# Os06g0114000, Os06g0114000 protein, Oryza sativa

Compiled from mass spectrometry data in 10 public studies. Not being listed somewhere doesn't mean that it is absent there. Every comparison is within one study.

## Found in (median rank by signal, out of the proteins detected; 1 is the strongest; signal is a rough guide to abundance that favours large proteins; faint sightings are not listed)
  seedling — #24 of 4200 (1 study)
  leaf — #52 of 7500 (5 studies, 28 to 110)
  shoot — #45 of 4300 (1 study)
  shoot (Oryza sativa with Rhizoctonia solani) — #46 of 4300 (1 study)
  seed — #57 of 6000 (1 study)
  cultured cells — #220 of 1900 (1 study)
  leaf (Oryza sativa with Schizotetranychus oryzae) — #140 of 510 (1 study)

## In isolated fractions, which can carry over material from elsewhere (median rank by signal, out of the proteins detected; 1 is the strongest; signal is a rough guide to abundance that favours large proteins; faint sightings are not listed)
  leaf, plasma membrane — #25 of 2000 (1 study)
  mature grain, starch granules — #82 of 1200 (1 study)
  leaf sheath, plasma membrane — #180 of 1900 (1 study)
  shoot, extracellular vesicles — #350 of 3900 (1 study)
  shoot, extracellular vesicles (Oryza sativa with Rhizoctonia solani) — #560 of 3300 (1 study)

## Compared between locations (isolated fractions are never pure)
  Oryza sativa; seed vs leaf: 1.8x higher (n=3)